== Csh1p (CSH1), Candida albicans ==

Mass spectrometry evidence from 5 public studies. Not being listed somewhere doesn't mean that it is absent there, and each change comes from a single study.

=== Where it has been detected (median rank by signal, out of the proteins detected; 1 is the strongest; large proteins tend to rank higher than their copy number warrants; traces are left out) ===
bone marrow-derived macrophages (Mus musculus with Candida albicans); #150 of 9300 (1 study)
cultured cells; #200 of 3600 (3 studies, 170 to 1000)

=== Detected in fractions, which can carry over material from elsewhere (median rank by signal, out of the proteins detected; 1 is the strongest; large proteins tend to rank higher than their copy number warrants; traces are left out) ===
biofilm, extracellular vesicles; #30 of 400 (1 study)

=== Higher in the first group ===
Candida albicans SC5314 cells; Lee medium vs YNB minimal medium: 3.5x (n=4)
Candida albicans cells; gid5 deletion vs wild type: 1.6x (n=3)
Candida albicans cells; gid4 deletion vs wild type, before copper stress: 1.8x (n=3)
Candida albicans cells; gid4 deletion vs wild type, 15 min copper stress: 1.8x (n=3)
Candida albicans cells; gid4 deletion vs wild type, 60 min copper stress: 1.6x (n=2)

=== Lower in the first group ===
Candida albicans SC5314 cells; Spider medium vs YNB minimal medium: 2.2x (n=4)